**Homo sapiens TMEM159, Promethin**

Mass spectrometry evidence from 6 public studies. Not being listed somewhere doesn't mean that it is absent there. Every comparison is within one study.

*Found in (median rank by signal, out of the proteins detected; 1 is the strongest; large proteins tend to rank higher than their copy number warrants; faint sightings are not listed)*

- K562 cells  #4200 of 6100 (1 study)
- LM2 cells  #4700 of 7400 (1 study)

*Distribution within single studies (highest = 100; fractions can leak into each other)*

- Kasumi-10 cells 100, CCRF-HSB-2 cells 62, BE-13 cells 54, REH cells 49, down to P12-ICHIKAWA cells 19

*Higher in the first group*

- gefitinib (48 h) vs untreated, both with BCL6 siRNA — human A431 epidermoid carcinoma cells — 1.4x (n=3)
- day 7 of differentiation vs day 0 iPSCs — human Ff-I01 iPSCs differentiated into hepatocyte-like cells in 2D culture — 2.4x (n=3)
- day 9 of differentiation vs day 0 iPSCs — human Ff-I01 iPSCs differentiated into hepatocyte-like cells in 2D culture — 1.5x (n=3)

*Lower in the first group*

- day 13 of differentiation vs day 0 iPSCs — human Ff-I01 iPSCs differentiated into hepatocyte-like cells in 2D culture — 2.4x (n=3)
- day 17 of differentiation vs day 0 iPSCs — human Ff-I01 iPSCs differentiated into hepatocyte-like cells in 2D culture — 5.9x (n=2)
- day 21 of differentiation vs day 0 iPSCs — human Ff-I01 iPSCs differentiated into hepatocyte-like cells in 2D culture — 3.6x (n=3)
- large cell neuroendocrine carcinoma vs adenocarcinoma — early-stage non-small cell lung cancer tumours — 1.7x (n=10)